CELE_Y6E2A.4 SUN domain-containing protein in Caenorhabditis elegans

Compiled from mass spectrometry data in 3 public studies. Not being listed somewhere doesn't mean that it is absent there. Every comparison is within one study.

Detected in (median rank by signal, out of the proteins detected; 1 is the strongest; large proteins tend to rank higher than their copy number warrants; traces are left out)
- dauer larva; no. 1400 of 3100 (1 study)

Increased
- daf-2(e1370) vs wild type, both at day 15 of adulthood [whole adult C. elegans worms]: quantified only in daf-2 day 15 (n=4)

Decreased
- L3 larvae (exiting dauer) vs dauer larvae [whole daf-2(e1370) mutant Caenorhabditis elegans larvae]: quantified only in dauer (n=3)
- added Sip1 vs no added chaperone [insoluble fraction of lysate from non-synchronized hsp-17 deletion Caenorhabditis elegans heated at 37 °C]: 1.7-fold (n=4)